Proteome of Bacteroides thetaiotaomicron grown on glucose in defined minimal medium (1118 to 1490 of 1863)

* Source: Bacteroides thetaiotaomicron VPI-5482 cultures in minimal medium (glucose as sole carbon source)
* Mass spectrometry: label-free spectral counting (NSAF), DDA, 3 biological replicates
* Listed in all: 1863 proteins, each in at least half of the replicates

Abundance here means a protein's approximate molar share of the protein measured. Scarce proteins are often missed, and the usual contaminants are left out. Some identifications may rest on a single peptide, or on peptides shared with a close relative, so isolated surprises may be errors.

| gene | name | share (ppm) |
| --- | --- | --- |
| bioB | Biotin biosynthesis bifunctional protein BioAB | 78 |
| BT_0625 | Replicative DNA helicase (EC 3.6.4.12) | 78 |
| BT_3948 | DHH domain-containing protein | 78 |
| BT_3084 | Lipase, putative | 77 |
| BT_2278 | Lipoprotein, putative | 77 |
| BT_0540 | Putative exopolyphosphatase | 77 |
| BT_2679 | Putative ion-channel protein, putative oxidoreductase | 77 |
| BT_1463 | Acetyltransferase (EC 2.3.1.-) | 77 |
| BT_1197 | RNA polymerase ECF-type sigma factor | 76 |
| murF | UDP-N-acetylmuramoyl-tripeptide--D-alanyl-D-alanine ligase (EC 6.3.2.10) (D-alanyl-D-alanine-adding enzyme) | 76 |
| fmt | Methionyl-tRNA formyltransferase | 75 |
| BT_4012 | Putative ABC oligo/dipeptide transport, ATP-binding protein | 75 |
| BT_3343 | Putative phenylacetic acid degradation protein | 75 |
| BT_4689 | Pullulanase | 75 |
| BT_1060 | BetR domain-containing protein | 75 |
| mutS | DNA mismatch repair protein MutS | 75 |
| BT_0251 | Dolichol-phosphate mannosyltransferase | 75 |
| BT_3472 | Putative hydrogenase | 75 |
| BT_2183 | Winged helix DNA-binding domain-containing protein | 75 |
| BT_2494 | ABC transporter, ATP-binding protein | 74 |
| BT_1934 | Cyclin-like protein | 74 |
| BT_4598 | NYN domain-containing protein | 74 |
| fcl | GDP-L-fucose synthase (EC 1.1.1.271) (GDP-4-keto-6-deoxy-D-mannose-3,5-epimerase-4-reductase) | 74 |
| BT_4316 | Putative lipoprotein | 74 |
| BT_2046 | Putative cardiolipin synthetase | 74 |
| BT_3193a | Ferrichrome ABC transporter substrate-binding protein | 73 |
| atpE | ATP synthase subunit c | 73 |
| kduI1 | 4-deoxy-L-threo-5-hexosulose-uronate ketol-isomerase 1 | 73 |
| BT_3233 | Galactose mutarotase-like protein | 73 |
| BT_3549 | Acetylornithine deacetylase | 73 |
| BT_4239 | DUF3256 family protein | 73 |
| BT_0304 | Acriflavine resistance protein A | 73 |
| BT_1762 | SusD homolog | 72 |
| BT_2210 | DUF86 domain-containing protein | 72 |
| BT_3341 | Big_5 domain-containing protein | 72 |
| thiE | Thiamine-phosphate synthase | 72 |
| BT_3000 | T5orf172 domain-containing protein | 72 |
| rsgA2 | Small ribosomal subunit biogenesis GTPase RsgA 2 | 72 |
| BT_4474 | KamA family protein | 71 |
| BT_2041 | Bacterial Ig-like domain (Group 2) | 71 |
| BT_4688 | Transporter | 71 |
| BT_0614 | Putative tyrosine-protein kinase in cps region | 71 |
| BT_0962 | Aldo/keto reductase | 71 |
| BT_1553 | SusD homolog | 71 |
| BT_4488 | DNA-(apurinic or apyrimidinic site) lyase (EC 4.2.99.18) | 71 |
| rimO | Ribosomal protein uS12 methylthiotransferase RimO | 70 |
| BT_1135 | N-acetyltransferase | 70 |
| AB6-1_Cage3_bin.98_01916 |  | 70 |
| BT_1694 | Transporter, AcrB/D/F family | 70 |
| BT_0601 | UDP-N-acetylglucosamine 2-epimerase | 70 |
| BT_3933 | Chorismate mutase/prephenate dehydratase (TyrA) | 70 |
| potA | Spermidine/putrescine import ATP-binding protein PotA | 70 |
| BT_3375 | Aspartate aminotransferase | 70 |
| BT_2579 | DUF2971 domain-containing protein | 69 |
| BT_1450 | Propionyl-CoA carboxylase beta chain | 69 |
| BT_0539 | Putative Na+/sulphate transporter | 69 |
| BT_2997 | DUF4136 domain-containing protein | 69 |
| proB | Glutamate 5-kinase | 69 |
| BT_2013 | Putative phosphohydrolase | 69 |
| BT_4046 | AAA-ATPase_like domain-containing protein | 69 |
| BT_4350 | Tetrapyrrole methylase family protein/MazG family | 69 |
| BT_3427 | DUF3109 family protein | 68 |
| BT_1294 | Glycogen [starch] synthase, glycosyltransferase | 68 |
| BT_4412 | Transglutaminase-like protein | 68 |
| BT_2924 | Acetyl-CoA synthetase | 68 |
| BT_1352 | Glycoside transferase family 4 | 68 |
| BT_3293 | Beta-galactosidase (EC 3.2.1.23) (Lactase) | 67 |
| aroK | Shikimate kinase | 67 |
| ispF | 2-C-methyl-D-erythritol 2,4-cyclodiphosphate synthase | 66 |
| BT_0804 | Putative carbon-nitrogen hydrolase | 66 |
| BT_2369 | Putative lipoprotein | 66 |
| BT_3772 | Ribosomal large subunit pseudouridine synthase D | 66 |
| dtd | D-aminoacyl-tRNA deacylase | 66 |
| radA | DNA repair protein RadA | 66 |
| BT_1537 | Putative NADH dehydrogenase | 66 |
| BT_4138 | Putative aminotransferase | 66 |
| BT_3355 | Putative auxin-regulated protein | 66 |
| BT_3261 | Octaprenyl-diphosphate synthase | 66 |
| BT_3556 | Transcriptional regulator | 66 |
| BT_2796 | YfhO family protein | 66 |
| BT_0379 | UDP-glucose 6-dehydrogenase (EC 1.1.1.22) | 65 |
| BT_2065 | Putative TonB-linked outer membrane receptor | 65 |
| BT_0249 | 5-methyltetrahydrofolate--homocysteine methyltransferase or methionine synthase | 65 |
| BT_3387 | Putative polysaccharide deacetylase | 65 |
| BT_0999 | Putative acetyltransferase | 65 |
| BT_3438 | Lipocalin-like domain-containing protein | 64 |
| BT_3891 | Exonuclease VII, small subunit | 64 |
| dxr | 1-deoxy-D-xylulose 5-phosphate reductoisomerase | 64 |
| nnrD | Bifunctional NAD(P)H-hydrate repair enzyme (Nicotinamide nucleotide repair protein) | 64 |
| BT_1154 | ATP-independent RNA helicase | 64 |
| BT_2504 | DUF4476 domain-containing protein | 63 |
| BT_4419 | TACC_C domain-containing protein | 63 |
| BT_3964 | Putative secretory protein | 63 |
| BT_0225 | OMP_b-brl domain-containing protein | 63 |
| BT_1815 | Low-specificity L-threonine aldolase | 63 |
| BT_4630 | HTH domain-containing protein | 63 |
| BT_0998 | Two-component system sensor histidine kinase | 63 |
| BT_1841 | Neutral zinc metallopeptidase | 63 |
| BT_4540 | Putative Type I restriction enzyme MjaXP specificity protein | 62 |
| BT_3930 | SPOR domain-containing protein | 62 |
| BT_0890 | Putative DNA-binding protein | 62 |
| BT_1858 | 2-isopropylmalate synthase | 62 |
| BT_0797 | Transcriptional regulator, ArsR family | 62 |
| carA | Carbamoyl-phosphate synthase small chain (EC 6.3.5.5) (Carbamoyl-phosphate synthetase glutamine chain) | 62 |
| BT_1953 | Putative TonB-linked outer membrane receptor | 61 |
| BT_3081 | Putative pectin degradation protein | 61 |
| BT_0566 | Alanyl-tRNA synthetase | 61 |
| BT_4628 | ATP-dependent helicase | 61 |
| BT_0731 | Occludin | 61 |
| mnmG | tRNA uridine 5-carboxymethylaminomethyl modification enzyme MnmG | 61 |
| BT_1763 | SusC homolog | 61 |
| BT_1484 | AAA-ATPase_like domain-containing protein | 61 |
| BT_4333 | DUF5063 domain-containing protein | 61 |
| BT_3696 | FeS_assembly_P domain-containing protein | 60 |
| BT_1496 | Hemolysin-related protein, containing CBS domain | 60 |
| BT_1353 | Glycoside transferase family 2 | 60 |
| BT_4361 | Tetratricopeptide repeat protein | 60 |
| BT_0743 | peptidoglycan glycosyltransferase (EC 2.4.1.129) | 60 |
| BT_0221 | Putative ATPase | 60 |
| BT_4533 | Exonuclease | 60 |
| BT_0526 | asparaginase (EC 3.5.1.1) | 60 |
| BT_4480 | Putative cell surface protein | 59 |
| rhaB | Rhamnulokinase | 59 |
| ruvB | Holliday junction branch migration complex subunit RuvB | 59 |
| BT_4375 | Transcriptional regulator | 58 |
| BT_3374 | Putative carbamoyl-phosphate-synthetase | 58 |
| rsmA | Ribosomal RNA small subunit methyltransferase A | 58 |
| BT_3453 | Penicillin-binding protein | 58 |
| BT_0519 | Protein with hemerythrin HHE cation binding region | 58 |
| miaA1 | tRNA dimethylallyltransferase 1 | 58 |
| BT_0486 | Altronate hydrolase | 58 |
| BT_1161 | Aminopeptidase | 57 |
| BT_4756 | Response regulatory domain-containing protein | 57 |
| BT_1765 | Levanase (2,6-beta-D-fructofuranosidase) | 57 |
| BT_3515 | Putatuve glycosylhydrolase | 57 |
| BT_1936 | HEAT repeat domain-containing protein | 57 |
| BT_2606 | DUF1016 domain-containing protein | 57 |
| BT_4411 | DUF4627 domain-containing protein | 57 |
| BT_1300 | DUF2764 domain-containing protein | 56 |
| BT_0561 | Putative ABC transport system, lipoprotein | 56 |
| BT_3558 | Putative endonuclease | 56 |
| BT_1552 | SusC homolog | 56 |
| BT_0822 | Putative metallo-beta-lactamase superfamily hydrolase | 56 |
| BT_3896 | TonB | 56 |
| BT_2430 | Hexokinase type III | 56 |
| truA | tRNA pseudouridine synthase A | 56 |
| BT_3744 | OMP_b-brl_2 domain-containing protein | 55 |
| BT_2845 | Possible thiol-disulfide oxidoreductase | 55 |
| hsdM | Type I restriction enzyme BthVORF4518P methylase subunit | 55 |
| BT_3001 | ATP-dependent DNA helicase | 55 |
| miaA2 | tRNA dimethylallyltransferase 2 | 55 |
| BT_3612 | Peptidyl-prolyl cis-trans isomerase (EC 5.2.1.8) | 55 |
| BT_3128 | dITP/XTP pyrophosphatase | 55 |
| BT_1344 | Glycoside transferase family 4 | 55 |
| bioD | ATP-dependent dethiobiotin synthetase BioD (EC 6.3.3.3) (DTB synthetase) (DTBS) (Dethiobiotin synthase) | 55 |
| BT_3622 | Glycoside transferase family 2 | 54 |
| BT_0610 | Lipopolysaccharide biosynthesis protein, putative glycosyltransferase | 54 |
| BT_4694 | Cation efflux system protein | 54 |
| BT_2036 | Zeta_toxin domain-containing protein | 54 |
| BT_3898 | TonB | 54 |
| BT_1538 | Peptidoglycan hydrolase | 53 |
| BT_4257 | Histidinol-phosphatase (HolPase) (EC 3.1.3.15) | 53 |
| BT_1400 | Putative hydrolase | 53 |
| BT_3939 | Single-stranded-DNA-specific exonuclease RecJ | 53 |
| BT_3820 | Putative DNA polymerase III, delta subunit | 53 |
| BT_4733 | HTH cro/C1-type domain-containing protein | 53 |
| atpB | ATP synthase subunit a (ATP synthase F0 sector subunit a) (F-ATPase subunit 6) | 53 |
| BT_3413 | DUF5723 domain-containing protein | 52 |
| BT_3993 | RNA polymerase ECF-type sigma factor | 52 |
| BT_3053 | Putative cytochrome B subunit | 52 |
| BT_3921 | Putative TonB exported protein | 52 |
| BT_0774 | Conserved protein with a conserved patatin-like phospholipase domain | 52 |
| BT_0907 | BatA | 52 |
| BT_3152 | ATP-dependent DNA helicase | 52 |
| BT_3637 | AAA-ATPase_like domain-containing protein | 52 |
| nqrE | Na(+)-translocating NADH-quinone reductase subunit E | 51 |
| BT_2407 | NAD-utilizing dehydrogenase | 51 |
| BT_2128 | Fucose kinase | 51 |
| BT_2505 | GntR family transcriptional regulator | 51 |
| recR | Recombination protein RecR | 51 |
| BT_4715 | Non-specific DNA-binding protein Dps | 51 |
| BT_4218 | Phosphate starvation-inducible protein, PhoH | 51 |
| AB5-1_Cage1_bin.90_00914 | Fibronectin type III domain-containing protein | 51 |
| BT_4494 | N-acetyltransferase domain-containing protein | 51 |
| BT_4402 | RNA polymerase ECF-type sigma factor | 51 |
| BT_2136 | Putative purple acid phosphatase | 50 |
| BT_1810 | GAF domain-containing protein | 50 |
| BT_1819 | Winged helix-turn-helix domain-containing protein | 50 |
| BT_0578 | Excinuclease ABC subunit A | 50 |
| BT_2620 | Alpha-glucosidase | 50 |
| BT_3885 | Putative phosphohydrolase, Icc family | 50 |
| BT_2063 | PepSY domain-containing protein | 50 |
| BT_2092 | Uncharacterized transporter BT_2092 | 50 |
| BT_0254 | UPF0313 protein BT_0254 | 50 |
| BT_1856 | DUF4784_N domain-containing protein | 50 |
| BT_0101 | Putative mobilisation protein | 50 |
| BT_0455 | Sialidase (Neuraminidase) | 49 |
| BT_3870 | Putative maltose O-acetyltransferase | 49 |
| hisC | Histidinol-phosphate aminotransferase | 49 |
| BT_1316 | Putative NADH dehydrogenase/NAD(P)H nitroreductase | 49 |
| BT_1361 | DNA repair protein RecN (Recombination protein N) | 49 |
| BT_4530 | ATP-dependent DNA helicase recG | 49 |
| BT_1443 | 8-amino-7-oxononanoate synthase | 48 |
| AB6-1_Cage3_bin.98_01824 |  | 48 |
| mnmA3 | tRNA-specific 2-thiouridylase MnmA 3 | 48 |
| BT_2441 | Putative 5-nucleotidase/2,3-cyclic phosphodiesterase | 48 |
| rnfC | Ion-translocating oxidoreductase complex subunit C (EC 7.-.-.-) (Rnf electron transport complex subunit C) | 48 |
| BT_4000 | DUF5683 domain-containing protein | 48 |
| BT_3264 | Putative pyrophosphatase | 48 |
| BT_1116 | PPC domain-containing protein | 48 |
| BT_3832 | DUF177 domain-containing protein | 48 |
| BT_0882 | GTP cyclohydrolase 1 type 2 homolog | 48 |
| BT_4194 | Putative integral membrane protein | 48 |
| BT_1199 | Putative protease | 47 |
| BT_2832 | Rhomboid family protein | 47 |
| BT_2034 | Two-component system response regulator | 47 |
| BT_4562 | OMP_b-brl domain-containing protein | 47 |
| BT_2744 | Acetyltransferase | 47 |
| BT_0322 | Putative oxidoreductase | 47 |
| BT_4536 | DUF5655 domain-containing protein | 47 |
| BT_3646 | Dihydropteroate synthase | 47 |
| BT_4517 | type I site-specific deoxyribonuclease (EC 3.1.21.3) | 47 |
| BT_2125 | Putative lipoprotein | 46 |
| BT_3807 | Putative outer membrane protein | 46 |
| BT_3518 | Putative anti-sigma factor | 46 |
| BT_4700 | isochorismate synthase (EC 5.4.4.2) | 46 |
| BT_1831 | YkuD domain-containing protein | 46 |
| BT_1689 | Oxaloacetate decarboxylase beta chain | 46 |
| BT_0148 | Putative hemolysin | 46 |
| BT_4564 | Glycoside transferase family 2 | 46 |
| BT_4508 | SEC-C motif-containing protein | 46 |
| BT_2237 | Putative MmcQ-like protein | 45 |
| BT_2477 | Porin | 45 |
| BT_4469 | Uracil-DNA glycosylase family protein | 45 |
| BT_0608 | Glycoside transferase family 4 | 45 |
| BT_2540 | Two-component system sensor histidine kinase | 45 |
| BT_4505 | HEAT repeat domain-containing protein | 45 |
| BT_4364 | DUF4105 domain-containing protein | 45 |
| BT_3307 | Cytokinin riboside 5'-monophosphate phosphoribohydrolase (EC 3.2.2.n1) | 45 |
| BT_4560 | FAD:protein FMN transferase (EC 2.7.1.180) (Flavin transferase) | 45 |
| BT_0657 | DNA helicase (EC 3.6.4.12) | 45 |
| BT_2632 | Metal-independent alpha-mannosidase | 45 |
| BT_4498 | OrfB_Zn_ribbon domain-containing protein | 45 |
| BT_0988 | Magnesium-transporting ATPase, P-type 1 (EC 7.2.2.14) (Mg(2+) transport ATPase, P-type 1) | 45 |
| BT_1314 | Dipeptidyl-peptidase VI | 45 |
| BT_1313 | L-Ala-D/L-Glu epimerase | 45 |
| BT_1204 | Carboxypeptidase-like regulatory domain-containing protein | 44 |
| BT_4117 | DUF2154 domain-containing protein | 44 |
| BT_1760 | Glycoside hydrolase family 32 | 44 |
| BT_1192 | Putative xylanase | 44 |
| BT_0500 | Uncharacterized transporter BT_0500 | 44 |
| BT_1896 | Putative cell surface antigen | 44 |
| BT_2274 | Translation initiation factor IF-2 | 44 |
| uppP | Undecaprenyl-diphosphatase | 44 |
| tdk | Thymidine kinase | 44 |
| BT_1938 | Putative lipoprotein | 43 |
| BT_1879 | Protease IV | 43 |
| rsmI | Ribosomal RNA small subunit methyltransferase I (EC 2.1.1.198) (16S rRNA 2'-O-ribose C1402 methyltransferase) (rRNA (cytidine-2'-O-)-methyltransferase RsmI) | 43 |
| BT_1481 | DUF553 domain-containing protein | 43 |
| prmA | Ribosomal protein L11 methyltransferase | 43 |
| BT_1148 | Putative NADH dehydrogenase/NAD(P)H nitroreductase | 42 |
| BT_2081 | PCMD domain-containing protein | 42 |
| BT_3317 | WbqC-like protein family protein | 42 |
| mraY | Phospho-N-acetylmuramoyl-pentapeptide-transferase | 42 |
| BT_2170 | Lipoprotein | 42 |
| BT_1825 | GDYXXLXY domain-containing protein | 42 |
| BT_0241 | DUF3244 domain-containing protein | 42 |
| BT_1698 | Putative oxaloacetate decarboxylase gamma chain | 42 |
| BT_1227 | Lipoprotein | 42 |
| BT_2141 | Putative N-acetylmuramoyl-L-alanine amidase amiA | 42 |
| BT_0805 | Putative membrane protein | 42 |
| BT_0583 | Putative membrane protein | 42 |
| dxs | 1-deoxy-D-xylulose-5-phosphate synthase | 42 |
| BT_4155 | Pectate lyase | 42 |
| BT_0323 | OMP_b-brl_2 domain-containing protein | 41 |
| BT_1502 | DUF4988 domain-containing protein | 41 |
| BT_3035 | Carboxy-terminal processing protease | 41 |
| BT_0306 | Outer membrane protein oprM | 41 |
| BT_0776 | DUF362 domain-containing protein | 41 |
| BT_2239 | Carboxyl-terminal protease | 41 |
| BT_0303 | Putative patatin-like phospholipase | 41 |
| BT_4744 | Putative multiple inositol polyphosphate histidine phosphatase 1 | 40 |
| BT_2080 | UPF0597 protein BT_2080 | 40 |
| BT_1582 | Putative methyltransferase | 40 |
| BT_4186 | DUF4861 domain-containing protein | 40 |
| BT_4258 | 5-formyltetrahydrofolate cyclo-ligase (EC 6.3.3.2) | 40 |
| BT_2558 | Transposase | 40 |
| BT_2230 | DNA polymerase III subunit alpha (EC 2.7.7.7) | 40 |
| lolD | Lipoprotein-releasing system ATP-binding protein LolD | 40 |
| BT_3091 | Putative regulatory protein | 40 |
| BT_1150 | DNA polymerase III-like, beta chain | 39 |
| BT_0490 | Uncharacterized protein | 39 |
| dapL | LL-diaminopimelate aminotransferase | 39 |
| murI | Glutamate racemase (EC 5.1.1.3) | 39 |
| BT_2549 | Putative carboxypeptidase | 39 |
| BT_0487 | Transcriptional regulator | 38 |
| BT_1853 | Putative sulfatase | 38 |
| BT_1540 | Transcriptional regulator | 38 |
| BT_1478 | Histidinol-phosphatase (HolPase) (EC 3.1.3.15) | 38 |
| BT_4418 | Cell division protein ZapA | 38 |
| BT_1782 | Putative phosphoesterase | 38 |
| AB6-1_Cage3_bin.98_01890 |  | 37 |
| BT_1449 | Biotin carboxylase (EC 6.3.4.14) (Acetyl-coenzyme A carboxylase biotin carboxylase subunit A) | 37 |
| BT_1838 | Putative alanyl dipeptidyl peptidase | 37 |
| BT_3326 | tRNA-dihydrouridine synthase (EC 1.3.1.-) | 37 |
| BT_3694 | Glycoside transferase family 2 | 37 |
| BT_1088 | PorV domain-containing protein | 37 |
| BT_3720 | Aminotransferase (EC 2.6.1.-) | 37 |
| BT_2371 | Putative protease/amidase | 37 |
| BT_3388 | Glycoside transferase family 2 | 37 |
| BT_2631 | Glycoside hydrolase family 73 | 37 |
| BT_0165 | Peptidyl-prolyl cis-trans isomerase (EC 5.2.1.8) | 37 |
| BT_3457 | RNA polymerase ECF-type sigma factor | 37 |
| ung | Uracil-DNA glycosylase | 36 |
| atpH | ATP synthase subunit delta | 36 |
| BT_3935 | Aminotransferase (EC 2.6.1.-) | 36 |
| BT_3516 | Arabinan endo-1,5-alpha-L-arabinosidase A | 36 |
| BT_4379 | Putative oxalate:formate antiporter | 36 |
| BT_2572 | Putative potassium channel subunit | 36 |
| rnhB | Ribonuclease HII | 36 |
| BT_1665 | DUF4286 family protein | 36 |
| BT_0488 | 2-dehydro-3-deoxygluconokinase | 36 |
| cysC | Adenylyl-sulfate kinase | 36 |
| BT_1668 | TonB_C domain-containing protein | 36 |
| BT_1935 | HEAT repeat domain-containing protein | 36 |
| recO | DNA repair protein RecO | 36 |
| BT_2439 | Beta-N-acetylglucosaminidase | 36 |
| BT_1324 | Phosphate-binding protein | 36 |
| BT_4613 | DUF4968 domain-containing protein | 36 |
| BT_3246 | Polysaccharide deacetylase | 36 |
| BT_0245 | ATP-dependent exonuclease sbcC | 35 |
| BT_2012 | ATP-binding protein | 35 |
| BT_3908 | AAA_5 domain-containing protein | 35 |
| BT_3767 | Lactaldehyde reductase | 35 |
| BT_3847 | Peptidyl-prolyl cis-trans isomerase | 35 |
| sbcD | Nuclease SbcCD subunit D | 35 |
| BT_1663 | Pullulanase | 35 |
| BT_1675 | Conserved protein, with a conserved TPR domain | 35 |
| lowQ_bin.43_Cage2_BGKAALBD_00473 |  | 34 |
| BT_0827 | Sporulation related | 34 |
| BT_1485 | DUF5106 domain-containing protein | 34 |
| BT_3397 | Pyruvate ferredoxin oxidoreductase | 34 |
| BT_2008 | YicC-like family protein | 34 |
| BT_4363 | Putative alkaline phosphatase | 34 |
| BT_0727 | Clostripain-related protein | 34 |
| recF | DNA replication and repair protein RecF | 34 |
| BT_3554 | Adenylate cyclase-like protein | 34 |
| BT_3974 | Putative AraC-family regulatory protein | 33 |
| BT_0781 | DUF169 domain-containing protein | 33 |
| BT_2355 | site-specific DNA-methyltransferase (adenine-specific) (EC 2.1.1.72) | 33 |
| BT_2182 | DUF1349 domain-containing protein | 33 |
| BT_0181 | Putative NADH dehydrogenase/NAD(P)H nitroreductase | 33 |
| BT_0378 | Capsular polysaccharide biosynthesis protein capD | 33 |
| BT_3460 | dGTP triphosphohydrolase | 33 |
| BT_2553 | AAA-ATPase_like domain-containing protein | 33 |
| BT_0925 | ABC transporter, ATP-binding protein | 33 |
| BT_3372 | Glycoside transferase family 2 | 33 |
| BT_0830 | Putative lipoprotein | 33 |
| BT_4626 | Site-specific DNA-methyltransferase (adenine-specific) | 33 |
| BT_1348 | CDP-abequose synthase | 33 |
| BT_2042 | tRNA and rRNA cytosine-C5-methylase | 33 |
| BT_4326 | ABC transporter ATP-binding protein | 33 |
| BT_4010 | ParB domain-containing protein | 33 |
| rnc | Ribonuclease 3 | 32 |
| BT_2133 | LptD_2 domain-containing protein | 32 |
| BT_0141 | SusD homolog | 32 |
| BT_4663 | Two-component system sensor histidine kinase/response | 32 |
| BT_4460 | SusC homolog | 32 |
| BT_3462 | TPR domain protein | 32 |
| BT_1746 | AAA_14 domain-containing protein | 32 |
| BT_1234 | Crp/Fnr family transcriptional regulator | 32 |
| BT_1347 | Glycoside transferase family 2 | 32 |
| BT_4053 | Putative membrane transport protein | 32 |